## clta – Clathrin light chain, Danio rerio [E7F1Q8]

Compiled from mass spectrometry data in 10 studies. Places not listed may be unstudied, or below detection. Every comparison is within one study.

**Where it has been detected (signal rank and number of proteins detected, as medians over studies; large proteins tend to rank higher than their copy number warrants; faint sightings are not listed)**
- tectum and habenula: no. 150 of 720 (1 study)
- embryo: no. 310 of 2700 (2 studies, 280 to 330)
- telencephalon: no. 200 of 700 (1 study)
- medulla oblongata: no. 200 of 580 (1 study)
- endothelial cells: no. 410 of 2000 (1 study)
- liver: no. 700 of 5200 (1 study)
- atrium: no. 1100 of 5300 (1 study)
- ventricle: no. 1200 of 5000 (1 study)
- sperm: no. 1300 of 4700 (1 study)
- eye: no. 1300 of 2700 (1 study)
- PAC2 cells: no. 2100 of 6400 (1 study)
- larval trunk: no. 3000 of 5700 (1 study)